# U2AF35B (Splicing factor U2af small subunit B), Arabidopsis thaliana

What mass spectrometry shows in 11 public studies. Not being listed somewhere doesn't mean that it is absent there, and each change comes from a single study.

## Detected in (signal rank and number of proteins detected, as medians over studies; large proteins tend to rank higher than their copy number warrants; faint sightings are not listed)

* embryo [rank 850 of 1900 (1 study)]
* root [rank 1900 of 6200 (2 studies, 1600 to 2300)]
* seed [rank 3000 of 7800 (1 study)]
* whole plant [rank 2600 of 4600 (3 studies, 1900 to 2900)]

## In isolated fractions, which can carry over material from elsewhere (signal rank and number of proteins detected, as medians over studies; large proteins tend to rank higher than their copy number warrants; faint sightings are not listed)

* cell suspension culture, soluble fraction [rank 1100 of 6000 (1 study)]

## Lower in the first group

* seedlings of Arabidopsis thaliana Col-0; gun1-101 clpc1 double mutant (20 days) vs wild type (11 days): 2.9-fold (n=3)

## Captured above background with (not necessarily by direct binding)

* anti-GFP pull-downs from leaves of adult Arabidopsis thaliana plants inoculated with Pseudomonas syringae pv. tomato DC3000 hrcC-; YFP-RH3 pull-down vs untransformed control, Pst DC3000 hrcC- inoculated: quantified only in RH3 hrcC- (n=3)
* anti-GFP pull-downs from leaves of adult Arabidopsis thaliana plants inoculated with Pseudomonas syringae pv. tomato DC3000 (HopZ1a); YFP-RH3 pull-down vs untransformed control, Pst DC3000 (HopZ1a) inoculated: quantified only in RH3 HopZ1a (n=3)
* streptavidin pull-downs from 7-day-old Arabidopsis thaliana seedlings expressing TurboID-Venus-ROP6 vs streptavidin pull-downs from 7-day-old Arabidopsis thaliana seedlings expressing TurboID-YFP; TurboID-ROP6 pull-down vs TurboID-YFP alone, both IAA-treated: 8.1-fold (n=3)